# Extruded versus raw polished quinoa grain proteins under conventional farming (Chenopodium quinoa) [1-259 of 518]

Polished white quinoa grains grown with mineral fertilizer were either left raw or passed through a twin-screw extruder, where they are heated to about 125 °C under high pressure for 10 to 15 seconds. Both were extracted the same way, by dissolving proteins at pH 10 and precipitating them at pH 5. Heating denatures and aggregates most proteins, which lowers how much protein can be extracted.

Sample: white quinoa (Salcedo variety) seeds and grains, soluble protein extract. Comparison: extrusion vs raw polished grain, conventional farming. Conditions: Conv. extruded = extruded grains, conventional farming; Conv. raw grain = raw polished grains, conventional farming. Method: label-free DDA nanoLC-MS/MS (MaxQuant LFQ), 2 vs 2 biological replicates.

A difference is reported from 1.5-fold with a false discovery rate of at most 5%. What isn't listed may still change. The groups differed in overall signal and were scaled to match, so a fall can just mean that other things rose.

Of 690 proteins compared, 314 were higher and 204 lower in “Conv. extruded” than in “Conv. raw grain”.

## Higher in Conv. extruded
  XP_021756412.1, RGG repeats nuclear RNA binding protein A-like	120-fold, 2/2 agree
  XP_021765815.1, RGG repeats nuclear RNA binding protein A-like	100-fold, 2/2 agree
  XP_021744729.1, protein SLE1-like	100-fold, 2/2 agree
  XP_021749042.1, glycine-rich RNA-binding protein 2, mitochondrial-like	94-fold, 2/2 agree
  XP_021765473.1, em-like protein GEA6	91-fold, 2/2 agree
  XP_021726411.1, late embryogenesis abundant protein At3g53040-like	57-fold, 2/2 agree
  XP_021753098.1, glycine-rich protein 2-like	48-fold, 2/2 agree
  XP_021765668.1, late embryogenesis abundant protein 18-like	41-fold, 2/2 agree
  XP_021756124.1, glycine-rich cell wall structural protein 1.8-like	40-fold, 2/2 agree
  XP_021768170.1, late embryogenesis abundant protein 18-like	32-fold, 2/2 agree
  XP_021752787.1, late embryogenesis abundant protein D-29-like	32-fold, 2/2 agree
  XP_021743171.1, late embryogenesis abundant protein ECP63-like	31-fold, 2/2 agree
  XP_021740545.1, late embryogenesis abundant protein D-29-like	30-fold, 2/2 agree
  XP_021738617.1, glycine-rich RNA-binding protein-like	29-fold, 2/2 agree
  XP_021714577.1, dehydrin Rab18-like	29-fold, 2/2 agree
  XP_021731883.1, late embryogenesis abundant protein Dc3-like	29-fold, 2/2 agree
  XP_021775430.1, heat shock factor-binding protein 1-like	27-fold, 2/2 agree
  XP_021756956.1, late embryogenesis abundant protein D-29-like	26-fold, 2/2 agree
  XP_021773542.1, uncharacterized protein LOC110737493	26-fold, 2/2 agree
  XP_021737796.1, late embryogenesis abundant protein ECP63-like isoform X2	25-fold, 2/2 agree
  XP_021770377.1, 11 kDa late embryogenesis abundant protein-like	24-fold, 2/2 agree
  XP_021726227.1, late embryogenesis abundant protein D-29-like	24-fold, 2/2 agree
  XP_021717847.1, dehydrin DHN1-like	23-fold, 2/2 agree
  XP_021746329.1, probable steroid-binding protein 3	22-fold, 2/2 agree
  XP_021759784.1, calcium-binding allergen Ole e 8-like	22-fold, 2/2 agree
  XP_021731544.1, embryogenic cell protein 40-like	21-fold, 2/2 agree
  XP_021717733.1, high mobility group B protein 3-like	20-fold, 2/2 agree
  XP_021738657.1, embryogenic cell protein 40-like	20-fold, 2/2 agree
  XP_021776189.1, cytochrome c-like	20-fold, 2/2 agree
  XP_021740382.1, desiccation-related protein PCC3-06-like isoform X2	18-fold, 2/2 agree
  XP_021762676.1, late embryogenesis abundant protein D-34-like	18-fold, 2/2 agree
  XP_021762126.1, serine/arginine-rich splicing factor RSZ22A-like	17-fold, 2/2 agree
  XP_021757241.1, nodulin-related protein 1-like	15-fold, 2/2 agree
  XP_021735234.1, glycine-rich cell wall structural protein-like	14-fold, 2/2 agree
  XP_021730097.1, uncharacterized protein LOC110697064 isoform X4	14-fold, 2/2 agree
  XP_021725570.1, acyl-CoA-binding protein-like	14-fold, 2/2 agree
  XP_021731590.1, glycine-rich RNA-binding, abscisic acid-inducible protein-like	14-fold, 2/2 agree
  XP_021768354.1, acyl-CoA-binding protein-like	11-fold, 2/2 agree
  XP_021738541.1, late embryogenesis abundant protein 76-like	11-fold, 2/2 agree
  XP_021741030.1, uncharacterized protein At5g39570-like	11-fold, 2/2 agree
  XP_021768154.1, glycine cleavage system H protein, mitochondrial-like	11-fold, 2/2 agree
  XP_021765129.1, uncharacterized protein LOC110729666 isoform X1	11-fold, 2/2 agree
  XP_021754554.1, calmodulin	10-fold, 2/2 agree
  XP_021726487.1, auxin-repressed 12.5 kDa protein-like	10-fold, 2/2 agree
  XP_021730435.1, vicilin-like antimicrobial peptides 2-2	9.8-fold, 2/2 agree
  XP_021727572.1, cold shock domain-containing protein 3-like	9.8-fold, 2/2 agree
  XP_021747589.1, vicilin-like antimicrobial peptides 2-3	9.2-fold, 2/2 agree
  XP_021718430.1, nodulin-related protein 1-like	9.2-fold, 2/2 agree
  XP_021769672.1, uncharacterized protein LOC110733904	8.7-fold, 2/2 agree
  XP_021769286.1, 40S ribosomal protein S21-like	8.6-fold, 2/2 agree
  XP_021761494.1, glycine-rich RNA-binding protein 2, mitochondrial-like	8.6-fold, 2/2 agree
  XP_021716871.1, vicilin-like antimicrobial peptides 2-1	8.3-fold, 2/2 agree
  XP_021758596.1, 2S albumin-like	7.8-fold, 2/2 agree
  XP_021717409.1, seed biotin-containing protein SBP65-like	7.7-fold, 2/2 agree
  XP_021724166.1, uncharacterized protein At5g39570-like	7.6-fold, 2/2 agree
  XP_021744949.1, seed biotin-containing protein SBP65-like	7.6-fold, 2/2 agree
  XP_021714401.1, peamaclein-like	7.5-fold, 2/2 agree
  XP_021764684.1, 50S ribosomal protein L12, chloroplastic-like	7-fold, 2/2 agree
  XP_021717953.1, antimicrobial peptide 2-like	6.9-fold, 2/2 agree
  XP_021756446.1, 10 kDa chaperonin 1, chloroplastic-like	6.9-fold, 2/2 agree
  XP_021748337.1, subtilisin-like protease SBT3.6	6.7-fold, 2/2 agree
  XP_021775395.1, serine/arginine-rich splicing factor SR34B-like isoform X5	6.7-fold, 2/2 agree
  XP_021745020.1, heterogeneous nuclear ribonucleoprotein 1-like	6.6-fold, 2/2 agree
  XP_021735589.1, nascent polypeptide-associated complex subunit beta-like	6.6-fold, 2/2 agree
  XP_021734260.1, 10 kDa chaperonin, mitochondrial-like	6.3-fold, 2/2 agree
  XP_021715644.1, protein BOLA4, chloroplastic/mitochondrial-like	6.2-fold, 2/2 agree
  XP_021774551.1, small heat shock protein, chloroplastic-like	6.1-fold, 2/2 agree
  XP_021758140.1, cytochrome b-c1 complex subunit 7-2-like	6.1-fold, 2/2 agree
  XP_021773720.1, 30S ribosomal protein S20, chloroplastic-like	5.9-fold, 2/2 agree
  XP_021769109.1, 17.8 kDa class I heat shock protein-like	5.8-fold, 2/2 agree
  XP_021774447.1, ubiquitin domain-containing protein DSK2b-like	5.6-fold, 2/2 agree
  XP_021762602.1, defensin-like protein	5.6-fold, 2/2 agree
  XP_021763127.1, granule-bound starch synthase 1, chloroplastic/amyloplastic-like	5.3-fold, 2/2 agree
  XP_021722096.1, 60S acidic ribosomal protein P2-2-like	5.3-fold, 2/2 agree
  XP_021736932.1, thioredoxin-like protein Clot	5.3-fold, 2/2 agree
  XP_021747568.1, antimicrobial peptide X precursor-like	5.3-fold, 2/2 agree
  XP_021730224.1, probable calcium-binding protein CML13	5.2-fold, 2/2 agree
  XP_021769235.1, glycine cleavage system H protein 2, mitochondrial-like	5.1-fold, 2/2 agree
  XP_021742252.1, serine/arginine-rich splicing factor RSZ22-like	5.1-fold, 2/2 agree
  XP_021747435.1, eukaryotic translation initiation factor 5A-like	5.1-fold, 2/2 agree
  XP_021749775.1, peptidyl-prolyl cis-trans isomerase FKBP15-1-like	5-fold, 2/2 agree
  XP_021716413.1, 60S acidic ribosomal protein P2-4-like	5-fold, 2/2 agree
  XP_021716874.1, antimicrobial peptide X precursor-like	4.9-fold, 2/2 agree
  XP_021764504.1, far upstream element-binding protein 1-like	4.9-fold, 2/2 agree
  XP_021733978.1, nascent polypeptide-associated complex subunit alpha-like protein 1	4.8-fold, 2/2 agree
  XP_021758543.1, 2S albumin-like	4.8-fold, 2/2 agree

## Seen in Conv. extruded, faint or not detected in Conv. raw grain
  XP_021775611.1, glycine-rich protein 2-like	2/2 replicates
  XP_021773491.1, uncharacterized protein At2g27730, mitochondrial-like	2/2 replicates
  XP_021768105.1, late seed maturation protein P8B6-like	2/2 replicates
  XP_021733985.1, glycine-rich RNA-binding protein 3, mitochondrial-like	2/2 replicates
  XP_021716755.1, uncharacterized protein At2g27730, mitochondrial-like	2/2 replicates
  XP_021743358.1, protein DSS1 HOMOLOG ON CHROMOSOME V-like	2/2 replicates
  XP_021722256.1, uncharacterized protein LOC110689762	2/2 replicates
  XP_021761775.1, uncharacterized protein LOC110726608	2/2 replicates
  XP_021713543.1, uncharacterized protein LOC110681723 isoform X2	2/2 replicates
  XP_021721243.1, uncharacterized protein LOC110688787	2/2 replicates
  XP_021764835.1, uncharacterized protein LOC110729400	2/2 replicates
  XP_021730635.1, protein MODIFIER OF SNC1 11-like	2/2 replicates
  XP_021729636.1, NADH dehydrogenase [ubiquinone] iron-sulfur protein 4, mitochondrial-like	2/2 replicates
  XP_021755222.1, RGG repeats nuclear RNA binding protein A-like	2/2 replicates
  XP_021772257.1, HMG-Y-related protein A-like	2/2 replicates
  XP_021741218.1, uncharacterized protein LOC110707513	2/2 replicates
  XP_021716198.1, THO complex subunit 4B-like isoform X2	2/2 replicates
  XP_021759003.1, uncharacterized protein LOC110723898	2/2 replicates
  XP_021756244.1, NADH dehydrogenase [ubiquinone] 1 alpha subcomplex subunit 2-like	2/2 replicates
  XP_021755694.1, uncharacterized protein LOC110720913	2/2 replicates
  XP_021734303.1, HMG-Y-related protein A-like	2/2 replicates
  XP_021731996.1, 30S ribosomal protein S17, chloroplastic-like	2/2 replicates
  XP_021729294.1, uncharacterized protein LOC110696308	2/2 replicates
  XP_021763572.1, 40S ribosomal protein S7-like	2/2 replicates
  XP_021756500.1, dehydrin ERD14-like	2/2 replicates
  XP_021718956.1, protein DELETION OF SUV3 SUPPRESSOR 1(I)-like	2/2 replicates
  XP_021761922.1, uncharacterized protein LOC110726743	2/2 replicates
  XP_021760438.1, gibberellin-regulated protein 9-like	2/2 replicates
  XP_021758039.1, early nodulin-like protein 3	2/2 replicates
  XP_021757889.1, uncharacterized protein LOC110722911	2/2 replicates
  XP_021768019.1, RGG repeats nuclear RNA binding protein A-like isoform X1	2/2 replicates
  XP_021714193.1, gibberellin-regulated protein 14-like	2/2 replicates
  XP_021720177.1, ubiquitin-NEDD8-like protein RUB2	2/2 replicates
  XP_021716832.1, 1,4-alpha-glucan-branching enzyme 2-2, chloroplastic/amyloplastic-like	2/2 replicates
  XP_021718431.1, nodulin-related protein 1-like	2/2 replicates
  XP_021714413.1, uncharacterized protein LOC110682390	2/2 replicates
  XP_021753295.1, tubulin-folding cofactor A-like	2/2 replicates
  XP_021772887.1, desiccation-related protein PCC13-62-like	2/2 replicates
  XP_021740753.1, protein CWC15 homolog	2/2 replicates
  XP_021752244.1, NADH dehydrogenase [ubiquinone] iron-sulfur protein 5-B-like	2/2 replicates
  XP_021763320.1, photosystem II reaction center Psb28 protein-like	2/2 replicates
  XP_021734259.1, uncharacterized protein LOC110700996	2/2 replicates
  XP_021762194.1, non-specific lipid-transfer protein-like 1	2/2 replicates
  XP_021722307.1, serine/arginine-rich splicing factor RS2Z32-like isoform X2	2/2 replicates
  XP_021719752.1, plant UBX domain-containing protein 4-like	2/2 replicates
  XP_021763402.1, uncharacterized protein At4g13200, chloroplastic-like	2/2 replicates
  XP_021723418.1, U4/U6.U5 small nuclear ribonucleoprotein 27 kDa protein-like	2/2 replicates
  XP_021775782.1, eukaryotic translation initiation factor 4B3	2/2 replicates
  XP_021742574.1, uncharacterized protein At4g28440-like	2/2 replicates
  XP_021743153.1, uncharacterized protein LOC110709246	2/2 replicates
  XP_021737967.1, MFP1 attachment factor 1-like	2/2 replicates
  XP_021743498.1, eukaryotic translation initiation factor 4B2-like	2/2 replicates
  XP_021773044.1, acyl carrier protein 2, chloroplastic-like	2/2 replicates
  XP_021763905.1, prefoldin subunit 6-like	2/2 replicates
  XP_021734856.1, inhibitor of trypsin and hageman factor-like	2/2 replicates
  XP_021739940.1, uncharacterized protein LOC110706342	2/2 replicates
  XP_021764132.1, DNA-binding protein DDB_G0278111-like	2/2 replicates
  XP_021755474.1, uncharacterized protein LOC110720739	2/2 replicates
  XP_021774292.1, huntingtin-interacting protein K-like	2/2 replicates
  XP_021717201.1, peptide methionine sulfoxide reductase B5-like	2/2 replicates
  XP_021717180.1, cytochrome c	2/2 replicates
  XP_021714810.1, uncharacterized protein LOC110682782	2/2 replicates
  XP_021733311.1, methyl-CpG-binding domain-containing protein 4-like	2/2 replicates
  XP_021770239.1, histone H1-like	2/2 replicates
  XP_021726618.1, uncharacterized protein LOC110693755	2/2 replicates
  XP_021758313.1, uncharacterized protein LOC110723278	2/2 replicates
  XP_021718729.1, serpin-ZX-like	2/2 replicates
  XP_021757801.1, eukaryotic translation initiation factor 3 subunit J-A-like	2/2 replicates
  XP_021766395.1, superoxide dismutase	2/2 replicates
  XP_021751891.1, NADH dehydrogenase [ubiquinone] iron-sulfur protein 6, mitochondrial-like	2/2 replicates
  XP_021773836.1, multiprotein-bridging factor 1a-like	2/2 replicates
  XP_021735909.1, plant UBX domain-containing protein 8-like	2/2 replicates
  XP_021762726.1, late embryogenesis abundant protein 47-like	2/2 replicates
  XP_021720070.1, ankyrin repeat and SAM domain-containing protein 6-like isoform X2	2/2 replicates
  XP_021725523.1, frataxin, mitochondrial-like	2/2 replicates
  XP_021757281.1, pumilio homolog 1-like	2/2 replicates
  XP_021716275.1, transcription initiation factor TFIID subunit 15b-like	2/2 replicates
  XP_021765148.1, protein phosphatase inhibitor 2-like isoform X1	2/2 replicates
  XP_021723218.1, non-specific lipid-transfer protein 1-like	2/2 replicates
  XP_021723878.1, THO complex subunit 4D-like	2/2 replicates
  XP_021733735.1, defensin-like protein	2/2 replicates
  XP_021762815.1, uncharacterized protein At5g48480-like	2/2 replicates
  XP_021716485.1, uncharacterized protein LOC110684345	2/2 replicates
  XP_021750165.1, coiled-coil domain-containing protein 12-like	2/2 replicates
  XP_021751686.1, uncharacterized protein LOC110717335	2/2 replicates
  XP_021749254.1, peamaclein-like	2/2 replicates
  XP_021776250.1, costars family protein-like	2/2 replicates

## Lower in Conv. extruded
  XP_021719014.1, betaine aldehyde dehydrogenase, chloroplastic-like	180-fold, 2/2 agree
  XP_021750573.1, pyruvate kinase, cytosolic isozyme	37-fold, 2/2 agree
  XP_021766382.1, ribose-phosphate pyrophosphokinase 4	35-fold, 2/2 agree
  XP_021774813.1, T-complex protein 1 subunit beta	33-fold, 2/2 agree
  XP_021719256.1, histone H3.2	29-fold, 2/2 agree
  XP_021713965.1, 60S ribosomal protein L3	28-fold, 2/2 agree
  XP_021721227.1, ribonuclease TUDOR 2-like	25-fold, 2/2 agree
  XP_021775830.1, 11-beta-hydroxysteroid dehydrogenase 1B-like	24-fold, 2/2 agree
  XP_021716581.1, 40S ribosomal protein SA-like	24-fold, 2/2 agree
  XP_021725561.1, glucose-6-phosphate isomerase, cytosolic	20-fold, 2/2 agree
  XP_021738270.1, glutamate dehydrogenase B-like	19-fold, 2/2 agree
  XP_021726966.1, guanine nucleotide-binding protein subunit beta-like protein	16-fold, 2/2 agree
  XP_021772961.1, NADPH-dependent aldehyde reductase 1, chloroplastic-like	12-fold, 2/2 agree
  XP_021770834.1, peroxisomal fatty acid beta-oxidation multifunctional protein MFP2-like	12-fold, 2/2 agree
  XP_021713634.1, eukaryotic translation initiation factor 3 subunit C-like	9.8-fold, 2/2 agree
  XP_021755538.1, leucine aminopeptidase 1-like	9.4-fold, 2/2 agree
  XP_021745722.1, adenosylhomocysteinase-like	8.9-fold, 2/2 agree
  XP_021771663.1, alcohol dehydrogenase 1-like	8.4-fold, 2/2 agree
  XP_021767610.1, 2,3-bisphosphoglycerate-independent phosphoglycerate mutase	7.9-fold, 2/2 agree
  XP_021775937.1, triosephosphate isomerase, chloroplastic	7.8-fold, 2/2 agree
  XP_021757305.1, malate dehydrogenase, glyoxysomal-like	7.5-fold, 2/2 agree
  XP_021744134.1, 60S ribosomal protein L7-3-like	7.4-fold, 2/2 agree
  XP_021752847.1, malate dehydrogenase, cytoplasmic	7.4-fold, 2/2 agree
  XP_021742475.1, NADPH-dependent aldehyde reductase 1, chloroplastic-like	7.4-fold, 2/2 agree
  XP_021724363.1, beta-amylase-like isoform X2	7.2-fold, 2/2 agree
  XP_021714796.1, elongation factor 1-gamma 2-like	7.1-fold, 2/2 agree
  XP_021763557.1, ribulose bisphosphate carboxylase small chain 1, chloroplastic-like	7-fold, 2/2 agree
  XP_021763208.1, 60S ribosomal protein L18-3-like	6.9-fold, 2/2 agree
  XP_021753474.1, NADP-dependent D-sorbitol-6-phosphate dehydrogenase-like	6.9-fold, 2/2 agree
  XP_021774523.1, elongation factor 2-like	6.9-fold, 2/2 agree
  XP_021772865.1, 26S proteasome regulatory subunit 6A homolog	6.6-fold, 2/2 agree
  XP_021747433.1, ATP synthase subunit beta, mitochondrial	6.6-fold, 2/2 agree
  XP_021759676.1, proteasome subunit alpha type-7	6.3-fold, 2/2 agree
  XP_021765110.1, tripeptidyl-peptidase 2-like	6.3-fold, 2/2 agree
  XP_021771898.1, NADPH-dependent aldehyde reductase 1, chloroplastic-like	6.3-fold, 2/2 agree
  XP_021768341.1, ATP-dependent Clp protease proteolytic subunit 4, chloroplastic-like	6.1-fold, 2/2 agree
  XP_021731294.1, aldose reductase-like	5.9-fold, 2/2 agree
  XP_021765139.1, V-type proton ATPase subunit C-like	5.8-fold, 2/2 agree
  XP_021724826.1, 40S ribosomal protein S3a-like	5.7-fold, 2/2 agree
  XP_021756489.1, 60S ribosomal protein L10	5.4-fold, 2/2 agree
  XP_021755814.1, 6-phosphogluconate dehydrogenase, decarboxylating 1-like	5.3-fold, 2/2 agree
  XP_021775340.1, 60S ribosomal protein L4-like	5.3-fold, 2/2 agree
  XP_021745077.1, heat shock cognate protein 80	5.3-fold, 2/2 agree
  XP_021749616.1, ruBisCO large subunit-binding protein subunit beta, chloroplastic-like	5.2-fold, 2/2 agree
  XP_021740977.1, 40S ribosomal protein S2-4-like	5.2-fold, 2/2 agree
  XP_021732436.1, 60S acidic ribosomal protein P0-like	5.1-fold, 2/2 agree
  XP_021731972.1, heat shock 70 kDa protein 14-like	5.1-fold, 2/2 agree
  XP_021723492.1, mitochondrial-processing peptidase subunit alpha-like	5-fold, 2/2 agree
  XP_021769149.1, tubulin beta chain-like	5-fold, 2/2 agree
  XP_021763927.1, 40S ribosomal protein S9-2	5-fold, 2/2 agree
  XP_021773823.1, phosphoenolpyruvate carboxylase 2	4.9-fold, 2/2 agree
  XP_021753718.1, 60S ribosomal protein L11-1	4.9-fold, 2/2 agree
  YP_009380220.1, ribulose-1,5-bisphosphate carboxylase/oxygenase large subunit (chloroplast)	4.9-fold, 2/2 agree
  XP_021776463.1, 60S ribosomal protein L9-like	4.8-fold, 2/2 agree
  XP_021756776.1, heat shock 70 kDa protein-like	4.8-fold, 2/2 agree
  XP_021768826.1, serine--tRNA ligase-like	4.8-fold, 2/2 agree
  XP_021756577.1, uncharacterized protein LOC110721684	4.8-fold, 2/2 agree
  XP_021756095.1, elongation factor 1-alpha	4.7-fold, 2/2 agree
  XP_021749276.1, ruBisCO large subunit-binding protein subunit beta, chloroplastic	4.6-fold, 2/2 agree
  XP_021721252.1, 5-methyltetrahydropteroyltriglutamate--homocysteine methyltransferase-like	4.6-fold, 2/2 agree
  XP_021771231.1, histone H4	4.6-fold, 2/2 agree
  XP_021753882.1, pyruvate decarboxylase 2	4.5-fold, 2/2 agree
  XP_021752759.1, cysteine synthase, chloroplastic/chromoplastic	4.5-fold, 2/2 agree
  XP_021771712.1, putative aconitate hydratase, cytoplasmic	4.4-fold, 2/2 agree
  XP_021753678.1, pyrophosphate--fructose 6-phosphate 1-phosphotransferase subunit alpha-like	4.4-fold, 2/2 agree
  XP_021747754.1, glutathione S-transferase U17-like	4.3-fold, 2/2 agree
  XP_021733349.1, 26S proteasome non-ATPase regulatory subunit 2 homolog A-like	4.2-fold, 2/2 agree
  XP_021730487.1, peroxygenase-like	4.2-fold, 2/2 agree
  XP_021754463.1, catalase-like	4.1-fold, 2/2 agree
  XP_021733717.1, 40S ribosomal protein S16-like	4.1-fold, 2/2 agree
  XP_021751685.1, annexin D2-like	4.1-fold, 2/2 agree
  XP_021715029.1, 40S ribosomal protein S3-3-like	4-fold, 2/2 agree
  XP_021738866.1, elongation factor Tu, mitochondrial-like	3.9-fold, 2/2 agree
  XP_021758206.1, superoxide dismutase	3.9-fold, 2/2 agree
  XP_021745851.1, serine hydroxymethyltransferase 4	3.9-fold, 2/2 agree
  XP_021725718.1, 40S ribosomal protein S5-like	3.8-fold, 2/2 agree
  XP_021726995.1, aldehyde dehydrogenase family 2 member B7, mitochondrial-like isoform X2	3.7-fold, 2/2 agree
  XP_021757183.1, alpha-1,4-glucan-protein synthase	3.7-fold, 2/2 agree
  XP_021739675.1, V-type proton ATPase catalytic subunit A	3.7-fold, 2/2 agree
  XP_021749558.1, triosephosphate isomerase, cytosolic	3.6-fold, 2/2 agree
  XP_021737384.1, ATP-dependent Clp protease ATP-binding subunit ClpA homolog CD4B, chloroplastic	3.6-fold, 2/2 agree
  XP_021765715.1, 2-Cys peroxiredoxin BAS1, chloroplastic-like isoform X2	3.5-fold, 2/2 agree
  XP_021761516.1, chaperone protein ClpB1	3.5-fold, 2/2 agree
  XP_021766485.1, pullulanase 1, chloroplastic-like	3.5-fold, 2/2 agree
  YP_009561119.1, ATP synthase subunit 1 (mitochondrion)	3.5-fold, 2/2 agree
  XP_021742307.1, cysteine synthase	3.4-fold, 2/2 agree

The proteins higher after extrusion are mostly late embryogenesis abundant proteins, dehydrins and glycine-rich RNA-binding proteins, which are largely disordered and resist heat denaturation. Glycolytic enzymes (pyruvate kinase, glucose-6-phosphate isomerase, phosphoglycerate mutase, triosephosphate isomerase), ribosomal proteins and chaperonin TCP-1 beta are lower. The changes therefore mainly show which proteins stay soluble after heating, relative to a much smaller extractable pool, and not new synthesis. Each group's two replicates are repeat extractions of one grain lot, not separate plantings.